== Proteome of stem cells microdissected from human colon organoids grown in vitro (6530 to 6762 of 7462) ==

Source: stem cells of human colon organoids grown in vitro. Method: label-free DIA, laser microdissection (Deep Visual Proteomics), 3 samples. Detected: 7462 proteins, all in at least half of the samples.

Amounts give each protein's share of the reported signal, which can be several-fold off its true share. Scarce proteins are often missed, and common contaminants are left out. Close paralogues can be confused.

TBC1 domain family member 22B (TBC1D22B): 8.9 ppm; STAGA complex 65 subunit gamma (SUPT7L): 8.9 ppm; Carboxyl-terminal PDZ ligand of neuronal nitric oxide synthase protein (NOS1AP): 8.9 ppm; Sorting nexin-14 (SNX14): 8.9 ppm; rRNA-processing protein FCF1 homolog (FCF1): 8.9 ppm; A-kinase anchor protein 7 isoforms alpha and beta (AKAP7): 8.9 ppm; Leucine zipper putative tumor suppressor 2 (LZTS2): 8.9 ppm; NGFI-A-binding protein 1 (NAB1): 8.9 ppm; Nuclear exosome regulator NRDE2 (NRDE2): 8.9 ppm; Mammalian ependymin-related protein 1 (EPDR1): 8.9 ppm; PR domain zinc finger protein 10 (PRDM10): 8.9 ppm; Leucine-rich repeat-containing protein 7 (LRRC7): 8.9 ppm, found in 2 of 3; Guanine nucleotide exchange factor DBS (MCF2L): 8.9 ppm; CREB-binding protein (CREBBP): 8.9 ppm.
Olfactomedin-like protein 3 (OLFML3): 8.8 ppm; Leucine-rich alpha-2-glycoprotein (LRG1): 8.8 ppm; UPF0235 protein C15orf40 (C15orf40): 8.8 ppm; Cadherin-11 (CDH11): 8.8 ppm; Mannan-binding lectin serine protease 2 (MASP2): 8.8 ppm; INO80 complex subunit C (INO80C): 8.8 ppm; PAN2-PAN3 deadenylation complex catalytic subunit PAN2 (PAN2): 8.8 ppm; Zinc finger protein castor homolog 1 (CASZ1): 8.8 ppm; Ras-related protein Rab-3B (RAB3B): 8.8 ppm; Regulator of microtubule dynamics protein 2 (RMDN2): 8.8 ppm; Ethanolamine kinase 1 (ETNK1): 8.8 ppm, found in 2 of 3; Ribosomal biogenesis factor (RBIS): 8.8 ppm; Cip1-interacting zinc finger protein (CIZ1): 8.8 ppm; TBC1 domain family member 13 (TBC1D13): 8.8 ppm.
DNA topoisomerase 3-alpha (TOP3A): 8.8 ppm; Ubiquitin carboxyl-terminal hydrolase 43 (USP43): 8.8 ppm; Lipocln_cytosolic_FA-bd_dom domain-containing protein (LOC102723971): 8.8 ppm, found in 2 of 3; Engulfment and cell motility protein 2 (ELMO2): 8.8 ppm; Transcription factor MafG (MAFG): 8.8 ppm; Zinc finger protein 512 (ZNF512): 8.8 ppm; Arginase-2, mitochondrial (ARG2): 8.8 ppm; Hemicentin-2 (HMCN2): 8.8 ppm, found in 2 of 3; Mitochondrial calcium uniporter regulator 1 (MCUR1): 8.8 ppm; Protein N-terminal glutamine amidohydrolase (NTAQ1): 8.8 ppm; Serine incorporator 1 (SERINC1): 8.7 ppm; Kinase D-interacting substrate of 220 kDa (KIDINS220): 8.7 ppm; G patch domain-containing protein 1 (GPATCH1): 8.7 ppm; C-Maf-inducing protein (CMIP): 8.7 ppm.
Lipopolysaccharide-binding protein (LBP): 8.7 ppm; Tensin-1 (TNS1): 8.7 ppm, found in 2 of 3; Pleckstrin homology domain-containing family G member 6 (PLEKHG6): 8.7 ppm; Microtubule-associated serine/threonine-protein kinase 3 (MAST3): 8.7 ppm; Ubiquitin carboxyl-terminal hydrolase 34 (USP34): 8.7 ppm; DnaJ homolog subfamily C member 15 (DNAJC15): 8.7 ppm; Intraflagellar transport protein 20 homolog (IFT20): 8.7 ppm; Serine/threonine-protein kinase RIO2 (RIOK2): 8.7 ppm; Semaphorin-4C (SEMA4C): 8.7 ppm; Sorting nexin-13 (SNX13): 8.7 ppm; Serine/threonine-protein kinase TAO2 (TAOK2): 8.7 ppm; Protein unc-93 homolog B1 (UNC93B1): 8.7 ppm; Phosphatidylinositol 3,4,5-trisphosphate 3-phosphatase and dual-specificity protein phosphatase PTEN (PTEN): 8.7 ppm; Suppressor APC domain-containing protein 2 (SAPCD2): 8.7 ppm.
Protein O-linked-mannose beta-1,4-N-acetylglucosaminyltransferase 2 (POMGNT2): 8.7 ppm; Kynurenine formamidase (AFMID): 8.7 ppm, found in 2 of 3; Ubiquitin-like protein ATG12 (ATG12): 8.7 ppm; Protein unc-13 homolog D (UNC13D): 8.7 ppm; Transmembrane protein 53 (TMEM53): 8.7 ppm; Zinc finger MYND domain-containing protein 11 (ZMYND11): 8.7 ppm; Inositol 1,4,5-trisphosphate-gated calcium channel ITPR1 (ITPR1): 8.6 ppm; General transcription factor IIH subunit 1 (GTF2H1): 8.6 ppm; Adenylyl cyclase-associated protein 2 (CAP2): 8.6 ppm; Matrix metalloproteinase-19 (MMP19): 8.6 ppm, found in 2 of 3; SPRY domain-containing protein 7 (SPRYD7): 8.6 ppm; Phospholipid-transporting ATPase IF (ATP11B): 8.6 ppm; Proline and serine-rich protein 2 (PROSER2): 8.6 ppm; Intermembrane lipid transfer protein VPS13B (VPS13B): 8.6 ppm.
Disks large-associated protein 5 (DLGAP5): 8.6 ppm; Single-stranded DNA-binding protein 3 (SSBP3): 8.6 ppm; Protein lin-54 homolog (LIN54): 8.6 ppm; Isoform of Q5VZF2, Muscleblind-like protein 2 (MBNL2): 8.6 ppm; Protein unc-119 homolog A (UNC119): 8.6 ppm; Myotubularin-related protein 9 (MTMR9): 8.6 ppm; Cytoplasmic polyadenylation element-binding protein 2 (CPEB2): 8.6 ppm; Tissue factor (F3): 8.6 ppm; Pleckstrin homology-like domain family B member 2 (PHLDB2): 8.6 ppm; Bridge-like lipid transfer protein family member 3B (BLTP3B): 8.6 ppm; tRNA-uridine aminocarboxypropyltransferase 2 (DTWD2): 8.6 ppm; Guanylate cyclase soluble subunit beta-1 (GUCY1B1): 8.6 ppm; Caspase recruitment domain-containing protein 9 (CARD9): 8.6 ppm; Probable polypeptide N-acetylgalactosaminyltransferase 8 (GALNT8): 8.6 ppm.
Sterol regulatory element-binding protein 2 (SREBF2): 8.6 ppm; DNA excision repair protein ERCC-6 (ERCC6): 8.5 ppm; TELO2-interacting protein 2 (TTI2): 8.5 ppm; Dedicator of cytokinesis protein 8 (DOCK8): 8.5 ppm; Pre-rRNA-processing protein TSR2 homolog (TSR2): 8.5 ppm; SAGA-associated factor 29 (SGF29): 8.5 ppm; E3 ubiquitin-protein ligase Jade-2 (JADE2): 8.5 ppm; Very large A-kinase anchor protein (CRYBG3): 8.5 ppm; PCNA-associated factor (PCLAF): 8.5 ppm; Zinc transporter ZIP5 (SLC39A5): 8.5 ppm; EGF domain-specific O-linked N-acetylglucosamine transferase (EOGT): 8.5 ppm; Protein-tyrosine kinase 2-beta (PTK2B): 8.5 ppm; Y-box-binding protein 2 (YBX2): 8.5 ppm; Protein rogdi homolog (ROGDI): 8.5 ppm.
Glutathione S-transferase C-terminal domain-containing protein (GSTCD): 8.5 ppm; Sodium/hydrogen exchanger 6 (SLC9A6): 8.5 ppm; Molybdate-anion transporter (MFSD5): 8.5 ppm; Cyclin-Y-like protein 1 (CCNYL1): 8.5 ppm; DNA polymerase epsilon subunit 4 (POLE4): 8.5 ppm; Phosphatidylinositol 4,5-bisphosphate 3-kinase catalytic subunit delta isoform (PIK3CD): 8.5 ppm, found in 2 of 3; Nucleolus and neural progenitor protein (NEPRO): 8.5 ppm; Vascular endothelial growth factor receptor 3 (FLT4): 8.5 ppm, found in 2 of 3; Bis(monoacylglycero)phosphate synthase CLN5 (CLN5): 8.5 ppm, found in 2 of 3; RNA-binding E3 ubiquitin-protein ligase MEX3C (MEX3C): 8.4 ppm; Mitogen-activated protein kinase kinase kinase kinase 3 (MAP4K3): 8.4 ppm; MAPK regulated corepressor interacting protein 2 (MCRIP2): 8.4 ppm; NTPase KAP family P-loop domain-containing protein 1 (NKPD1): 8.4 ppm; Serine/threonine-protein kinase 35 (STK35): 8.4 ppm.
Zinc finger CCCH domain-containing protein 7A (ZC3H7A): 8.4 ppm; Phosphatidylinositol-3,5-bisphosphate 3-phosphatase MTMR14 (MTMR14): 8.4 ppm; PAX-interacting protein 1 (PAXIP1): 8.4 ppm; Exophilin-5 (EXPH5): 8.4 ppm; Phosphomannomutase 1 (PMM1): 8.4 ppm; Protein NCBP2AS2 (NCBP2AS2): 8.4 ppm; Glucose-fructose oxidoreductase domain-containing protein 1 (GFOD1): 8.4 ppm; Cytohesin-2 (CYTH2): 8.4 ppm; Pseudouridylate synthase TRUB2, mitochondrial (TRUB2): 8.4 ppm; Ribosomal protein S6 kinase alpha-5 (RPS6KA5): 8.3 ppm; Cilia- and flagella-associated protein 97 (CFAP97): 8.3 ppm; PAXIP1-associated glutamate-rich protein 1 (PAGR1): 8.3 ppm; Phosphatidate phosphatase LPIN3 (LPIN3): 8.3 ppm; GRB2-associated-binding protein 2 (GAB2): 8.3 ppm.
Sodium-coupled neutral amino acid transporter 5 (SLC38A5): 8.3 ppm; Ferredoxin-2, mitochondrial (FDX2): 8.3 ppm; E3 ubiquitin-protein ligase RNF170 (RNF170): 8.3 ppm; Protein bicaudal D homolog 2 (BICD2): 8.3 ppm; Refilin-A (RFLNA): 8.3 ppm; Centrosomal protein of 192 kDa (CEP192): 8.3 ppm; Uracil phosphoribosyltransferase homolog (UPRT): 8.3 ppm; Peroxisomal membrane protein PEX16 (PEX16): 8.3 ppm; INO80 complex subunit E (INO80E): 8.3 ppm; Low-density lipoprotein receptor-related protein 6 (LRP6): 8.3 ppm; Tumor necrosis factor receptor superfamily member 10B (TNFRSF10B): 8.3 ppm; N-alpha-acetyltransferase 80 (NAA80): 8.3 ppm; Retinoic acid receptor RXR-alpha (RXRA): 8.2 ppm; Ras association domain-containing protein 5 (RASSF5): 8.2 ppm.
AKT-interacting protein (AKTIP): 8.2 ppm; Vacuolar protein sorting-associated protein 41 homolog (VPS41): 8.2 ppm; Glycosyltransferase 8 domain-containing protein 1 (GLT8D1): 8.2 ppm; Kallikrein-6 (KLK6): 8.2 ppm; Nonsense-mediated mRNA decay factor SMG5 (SMG5): 8.2 ppm; Transcription regulator protein BACH1 (BACH1): 8.2 ppm; Centrosomal protein of 95 kDa (CEP95): 8.2 ppm; Tripartite motif-containing protein 14 (TRIM14): 8.2 ppm; Inositol 1,4,5-trisphosphate receptor-interacting protein (ITPRIP): 8.2 ppm; Metal cation symporter ZIP14 (SLC39A14): 8.2 ppm; UMP-CMP kinase 2, mitochondrial (CMPK2): 8.2 ppm; Basic salivary proline-rich protein 3 (PRB3): 8.2 ppm; Cyclin-A2 (CCNA2): 8.2 ppm; Nuclear valosin-containing protein-like (NVL): 8.2 ppm.
Serine/threonine-protein kinase tousled-like 1 (TLK1): 8.2 ppm; RILP-like protein 1 (RILPL1): 8.2 ppm; CUE domain-containing protein 2 (CUEDC2): 8.2 ppm; Histone-lysine N-methyltransferase 2D (KMT2D): 8.1 ppm; TGF-beta receptor type-2 (TGFBR2): 8.1 ppm; NADH-cytochrome b5 reductase 2 (CYB5R2): 8.1 ppm; Leucine-rich repeat-containing G-protein coupled receptor 4 (LGR4): 8.1 ppm; EF-hand calcium-binding domain-containing protein 4A (CRACR2B): 8.1 ppm; Threonylcarbamoyl-AMP synthase (YRDC): 8.1 ppm; Homeobox-containing protein 1 (HMBOX1): 8.1 ppm; F-box only protein 21 (FBXO21): 8.1 ppm; WD repeat-containing protein 7 (WDR7): 8.1 ppm; GDP-fucose protein O-fucosyltransferase 2 (POFUT2): 8.1 ppm; PHD finger protein 12 (PHF12): 8.1 ppm.
Ectonucleoside triphosphate diphosphohydrolase 4 (ENTPD4): 8.1 ppm; Peroxisomal membrane protein 4 (PXMP4): 8.1 ppm; Ras-related protein Rab-12 (RAB12): 8.1 ppm; Junctophilin-2 (JPH2): 8.1 ppm; ProSAAS (PCSK1N): 8.1 ppm; Zinc finger protein DPF3 (DPF3): 8.1 ppm; Nephrocystin-1 (NPHP1): 8.1 ppm; POZ-, AT hook-, and zinc finger-containing protein 1 (PATZ1): 8.1 ppm; Ectonucleoside triphosphate diphosphohydrolase 6 (ENTPD6): 8.1 ppm; Phosphatidylinositol-3,5-bisphosphate 3-phosphatase MTMR3 (MTMR3): 8.1 ppm; Prostatic acid phosphatase (ACP3): 8.1 ppm; Cystatin-SA (CST2): 8 ppm; Ras-related protein Rab-19 (RAB19): 8 ppm; Tetratricopeptide repeat protein 39A (TTC39A): 8 ppm.
B-cell lymphoma/leukemia 11B (BCL11B): 8 ppm, found in 2 of 3; Protein crumbs homolog 3 (CRB3): 8 ppm; Sphingolipid delta(4)-desaturase DES1 (DEGS1): 8 ppm; Tryptophan 5-hydroxylase 1 (TPH1): 8 ppm; Peroxisome assembly protein 26 (PEX26): 8 ppm; NXPE family member 1 (NXPE1): 8 ppm, found in 2 of 3; Protein salvador homolog 1 (SAV1): 8 ppm; Up-regulator of cell proliferation (URGCP): 8 ppm; Microtubule-associated serine/threonine-protein kinase 4 (MAST4): 8 ppm; PX domain-containing protein kinase-like protein (PXK): 8 ppm; Serine/threonine-protein phosphatase 2A catalytic subunit beta isoform (PPP2CB): 8 ppm; Guanylyl cyclase C (GUCY2C): 8 ppm; Cytosolic phospholipase A2 (PLA2G4A): 8 ppm; Leucine-rich repeat-containing protein 75A (LRRC75A): 8 ppm.
Cathepsin L2 (CTSV): 7.9 ppm, found in 2 of 3; PALM2-AKAP2 fusion protein (PALM2AKAP2): 7.9 ppm; Sodium/hydrogen exchanger 2 (SLC9A2): 7.9 ppm; Zinc finger protein 593 (ZNF593): 7.9 ppm; Pyridine nucleotide-disulfide oxidoreductase domain-containing protein 1 (PYROXD1): 7.9 ppm; Ecotropic viral integration site 5 protein homolog (EVI5): 7.9 ppm; Sodium/potassium-transporting ATPase subunit alpha-2 (ATP1A2): 7.9 ppm, found in 2 of 3; Schlafen family member 5 (SLFN5): 7.9 ppm; Rho-related GTP-binding protein RhoF (RHOF): 7.9 ppm; Dymeclin (DYM): 7.9 ppm; Ubinuclein-2 (UBN2): 7.9 ppm; Inhibitor of Bruton tyrosine kinase (IBTK): 7.9 ppm; Riboflavin kinase (RFK): 7.9 ppm; Creatine kinase M-type (CKM): 7.9 ppm.
ZZ-type zinc finger-containing protein 3 (ZZZ3): 7.9 ppm; CLK4-associating serine/arginine rich protein (CLASRP): 7.9 ppm; Histone H1.3 (H1-3): 7.9 ppm; Arf-GAP with SH3 domain, ANK repeat and PH domain-containing protein 1 (ASAP1): 7.9 ppm; DNA dC->dU-editing enzyme APOBEC-3C (APOBEC3C): 7.9 ppm; Mitochondrial import inner membrane translocase subunit Tim10 B (TIMM10B): 7.9 ppm; Tetratricopeptide repeat protein 39B (TTC39B): 7.9 ppm; Large ribosomal subunit protein bL34m (MRPL34): 7.9 ppm; NEDD8-conjugating enzyme UBE2F (UBE2F): 7.9 ppm; Growth hormone-regulated TBC protein 1 (GRTP1): 7.8 ppm; TBC1 domain family member 30 (TBC1D30): 7.8 ppm; Transmembrane protein 223 (TMEM223): 7.8 ppm; Ankyrin repeat domain-containing protein 49 (ANKRD49): 7.8 ppm; Tumor necrosis factor receptor superfamily member 10A (TNFRSF10A): 7.8 ppm, found in 2 of 3.
Transcription termination factor 4, mitochondrial (MTERF4): 7.8 ppm; Syndecan-3 (SDC3): 7.8 ppm; Sodium/hydrogen exchanger 3 (SLC9A3): 7.8 ppm, found in 2 of 3; Centrin-3 (CETN3): 7.8 ppm; Kinetochore-associated protein DSN1 homolog (DSN1): 7.8 ppm; Phosphoinositide-3-kinase-interacting protein 1 (PIK3IP1): 7.8 ppm; MAX gene-associated protein (MGA): 7.8 ppm; FYVE, RhoGEF and PH domain-containing protein 6 (FGD6): 7.8 ppm; C-myc promoter-binding protein (DENND4A): 7.8 ppm.